Title: PA5438 (Probable transcriptional regulator) in Pseudomonas aeruginosa [Q9HTC8]

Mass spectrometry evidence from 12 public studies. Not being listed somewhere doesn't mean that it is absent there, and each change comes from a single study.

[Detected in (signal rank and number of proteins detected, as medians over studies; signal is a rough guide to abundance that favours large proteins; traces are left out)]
* cultured cells — rank 1100 of 3100 (8 studies, middle half 910 to 1400)
* cultured cells (Pseudomonas aeruginosa with Pseudomonas phage phiKZ) — rank 1200 of 3000 (2 studies, 1200 to 1300)
* intracellular in epithelial cells (Pseudomonas aeruginosa with Homo sapiens) — rank 1600 of 4200 (1 study)
* cultured cells (Pseudomonas aeruginosa with Pseudomonas phage WCHPA-P1) — rank 1600 of 3400 (1 study)

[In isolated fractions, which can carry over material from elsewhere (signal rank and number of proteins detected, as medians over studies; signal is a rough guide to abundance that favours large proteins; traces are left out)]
* cultured cells, extracellular vesicles — rank 350 of 1800 (1 study)

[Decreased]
* Pseudomonas aeruginosa PAO1 cells; 10 µM D3 vs DMSO: 1.6x (n=4)

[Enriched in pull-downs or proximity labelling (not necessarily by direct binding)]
* probe-labelled, biotin-enriched proteins from Pseudomonas aeruginosa PAO1 cells; heme probe IW39 vs DMSO, cells grown in minimal medium: 2.1x (n=4)